Homo sapiens GPR89B (Golgi pH regulator B)

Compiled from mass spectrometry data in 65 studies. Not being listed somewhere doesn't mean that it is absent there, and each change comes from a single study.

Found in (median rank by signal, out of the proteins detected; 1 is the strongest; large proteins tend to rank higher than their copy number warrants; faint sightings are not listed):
* myotubes  rank 1300 of 4800 (1 study)
* CHLA-266 cells  rank 1300 of 2700 (1 study)
* pancreatic duct-like organoids  rank 1600 of 4200 (1 study)
* cultured breast cell line  rank 2500 of 6900 (1 study)
* mammary xenograft tumor (Homo sapiens with Mus musculus)  rank 2900 of 8100 (1 study)
* MDA-MB-468 cells  rank 2800 of 6700 (3 studies, 2700 to 3700)
* proximal tubular epithelial cells  rank 2900 of 6400 (1 study)
* dermal microvascular endothelial cells  rank 2900 of 6500 (1 study)
* A673 cells  rank 3000 of 6300 (1 study)
* HCT116 cells  rank 3500 of 8700 (2 studies, 3000 to 4000)
* differentiated neural progenitor cells  rank 2900 of 5900 (1 study)
* glioma stem cells  rank 2300 of 3600 (1 study)
* T47D cells  rank 3100 of 6200 (2 studies, 2600 to 3600)
* SK-BR-3 cells  rank 2900 of 5600 (1 study)
* HT-1080 cells  rank 3600 of 8200 (1 study)
* bronchial epithelial cells  rank 2400 of 3700 (1 study)
* LS180 cells  rank 4100 of 11000 (1 study)
* Ewing sarcoma xenograft tumors (Homo sapiens with Mus musculus)  rank 3000 of 5600 (1 study)
* iPSC-derived cortical neurons  rank 2700 of 4600 (1 study)
* Hep3B2.1-7 cells  rank 3300 of 6600 (1 study)
* N/TERT-1 keratinocytes  rank 3400 of 6900 (1 study)
* LM2 cells  rank 3500 of 7400 (1 study)
* SNU-423 cells  rank 3300 of 6600 (1 study)
* placenta barrier model  rank 3500 of 7000 (1 study)
* MCF7 cells  rank 3500 of 6900 (5 studies, 1300 to 4500)
* exocrine pancreas parenchyma  rank 3300 of 5900 (1 study)
* liver  rank 2800 of 4300 (2 studies, 2500 to 3200)
* Calu-3 cells  rank 3800 of 7400 (1 study)
* BT-20 cells  rank 4000 of 8100 (1 study)
* MCF10A cells  rank 3300 of 5600 (1 study)
* Caco-2 cells (Homo sapiens with Severe acute respiratory syndrome coronavirus 2)  rank 3900 of 7400 (1 study)
* D283 Med cells  rank 4500 of 9600 (1 study)
* craniopharyngioma  rank 3300 of 5300 (1 study)
* medulloblastoma  rank 3900 of 7200 (1 study)
* BT-474 cells  rank 3400 of 5600 (1 study)
* MCF7 and T47D cells  rank 4000 of 7400 (1 study)
* MDA-MB-231 cells  rank 3900 of 6800 (4 studies, 3100 to 5100)
* Huh7 cells  rank 4500 of 9200 (2 studies, 4400 to 4600)
* Capan-2 cells  rank 3300 of 4900 (1 study)
* U2OS cells  rank 3800 of 6700 (1 study)
* Caco-2 cells  rank 4100 of 7400 (1 study)
* BT-549 cells  rank 4000 of 7000 (1 study)
* THP-1 cells  rank 3700 of 5900 (1 study)
* MDA-MB-231-LM2 cells  rank 3600 of 5600 (1 study)
* SUM159PT cells  rank 3700 of 5600 (1 study)
* CA1 region of hippocampus  rank 3600 of 5300 (1 study)
* A549 cells (Homo sapiens with Human adenovirus C serotype 5)  rank 3800 of 5600 (1 study)
* Huh7 cells (Homo sapiens with Severe acute respiratory syndrome coronavirus 2)  rank 4400 of 7600 (1 study)
* induced neurons  rank 4500 of 8000 (2 studies, 3500 to 5600)
* MEL202 R625G-DEG cells  rank 4500 of 7900 (1 study)
* 293T cells (Homo sapiens with Severe acute respiratory syndrome coronavirus 2)  rank 4600 of 7600 (1 study)
* T-ALL cells  rank 4500 of 7500 (1 study)
* iPSC-derived neuronal cells  rank 4600 of 7600 (1 study)
* Calu-3 cells (Homo sapiens with Severe acute respiratory syndrome coronavirus 2)  rank 4600 of 7400 (2 studies, 4000 to 5200)
* 293T cells  rank 4700 of 7600 (1 study)
* iPSC-derived neural cells  rank 4900 of 8300 (1 study)
* prefrontal cortex  rank 5100 of 8500 (1 study)
* GSC456 glioblastoma stem cells  rank 4600 of 7000 (1 study)
* SK-MEL-28 cells  rank 6000 of 11000 (1 study)
* SNU-C5 cells (Homo sapiens with Escherichia coli)  rank 5600 of 9100 (1 study)
* SNU-C5 cells  rank 5300 of 8000 (1 study)
* iPSC-derived astrocytes (Homo sapiens with JC polyomavirus)  rank 5200 of 7600 (1 study)
* HEK293 cells  rank 6200 of 11000 (1 study)
* 1321N1 cells  rank 6400 of 11000 (1 study)
* kidney tubular epithelial cells  rank 5900 of 9200 (1 study)
* ARPE-19 cells  rank 5700 of 8300 (1 study)
* lung  rank 6000 of 8800 (1 study)

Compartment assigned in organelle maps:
* endoplasmic reticulum (UniProt gives Golgi)  Flp-In 293 cells, MRC-5 cells, fibroblasts, CFBE41o- cells

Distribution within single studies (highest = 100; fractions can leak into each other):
* hCMEC/D3 cells crude membranes 100, hCMEC/D3 cells plasma membrane 82, HBMEC/ciB cells crude membranes 46, HBMEC/ciB cells plasma membrane 42

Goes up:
* H9 human embryonic stem cells differentiating into induced neurons by NGN2 induction | day 1 vs day 0 of neuronal differentiation | 1.4-fold (n=2)
* H9 human embryonic stem cells differentiating into induced neurons by NGN2 induction | day 2 vs day 0 of neuronal differentiation | 1.5-fold (n=2)
* H9 human embryonic stem cells differentiating into induced neurons by NGN2 induction | day 4 vs day 0 of neuronal differentiation | 1.4-fold (n=2)
* H9 human embryonic stem cells differentiating into induced neurons by NGN2 induction | day 6 vs day 0 of neuronal differentiation | 1.5-fold (n=2); this study has 2 more such comparisons
* human iPSC-derived cardiomyocytes | day 60 vs day 5 of maturation, wild type | quantified only in WT day 60 flat (n=3)
* human iPSC-derived cardiomyocytes | day 60 vs day 5 of maturation, cTnC D65A mutant | 2.1-fold (n=3)
* lysosomes isolated by Lyso-IP from human K562 CRISPRi cells (total lysosomal extract) | ATP6V1E1 knockdown vs non-targeting control | 1.6-fold (n=3)
* immortalized human KM155C25 skeletal muscle satellite cells | differentiation day 3 (72 h) vs proliferating myoblasts (day -1) | 1.4-fold (n=3)
* immortalized human KM155C25 skeletal muscle satellite cells | differentiation day 4 (96 h) vs proliferating myoblasts (day -1) | 1.4-fold (n=3)
* human PaTu-8902 pancreatic cancer cells | 500 nM brequinar (7 days) vs DMSO | 1.3-fold (n=3)
* human PaTu-8902 pancreatic cancer cells | 5 uM brequinar (7 days) vs DMSO | 1.5-fold (n=3)
* human ReNcell neural stem cells differentiated into neurons | day 3 vs day 0 of neuronal induction, 2D culture | 1.5-fold (n=2)
* human ReNcell neural stem cells differentiated into neurons | day 8 vs day 0 of neuronal induction, 2D culture | 2-fold (n=2)
* human ReNcell neural stem cells differentiated into neurons | day 18 vs day 0 of neuronal induction, 2D culture | 2.4-fold (n=2)
* human ReNcell neural stem cells differentiated into neurons | day 3 vs day 0 of neuronal induction, 3D culture | 1.5-fold (n=2); this study has 2 more such comparisons

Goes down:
* primary human brain astrocytes cultured from healthy cortical tissue | SARS-CoV-2 infection vs mock | 1.3-fold (n=3)
* cultured human cells (FamC set) | Torin vs DMSO | 1.3-fold (n=4)
* microdissected parenchymal regions of pancreas from pancreatic ductal adenocarcinoma patients | neoplastic parenchyma vs histologically healthy acinar parenchyma | 2.7-fold (n=9)

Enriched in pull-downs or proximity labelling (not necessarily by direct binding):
* streptavidin pull-downs of miniTurbo proximity labelling in human KBM7 cells | APH1A-miniTurbo pull-down vs GFP-miniTurbo, both DMSO | 2.8-fold (n=3)